# ilvA-1 – L-threonine dehydratase, Pseudomonas putida [Q88HB4]

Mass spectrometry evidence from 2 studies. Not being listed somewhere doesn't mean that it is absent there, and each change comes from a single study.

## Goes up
1 g/L isoprenol vs no isoprenol [Pseudomonas putida KT2440 carrying an empty vector]: quantified only in 1 g/L isoprenol (n=4)

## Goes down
acetate vs glucose as carbon source [Pseudomonas putida KT2440 wild-type strain cultures]: 6.9× (n=3)
glucose with acetate vs glucose alone [Pseudomonas putida KT2440 wild-type strain cultures]: 2.8× (n=3)
24 h vs 8 h in deepwell plates [Pseudomonas putida KT2440 engineered strain 2595]: 12× (n=3)
48 h vs 8 h in deepwell plates [Pseudomonas putida KT2440 engineered strain 2595]: 12× (n=3)
24 h vs 8 h in tubes [Pseudomonas putida KT2440 engineered strain 2595]: quantified only in tube 8 h (n=3)
48 h vs 8 h in tubes [Pseudomonas putida KT2440 engineered strain 2595]: quantified only in tube 8 h (n=3)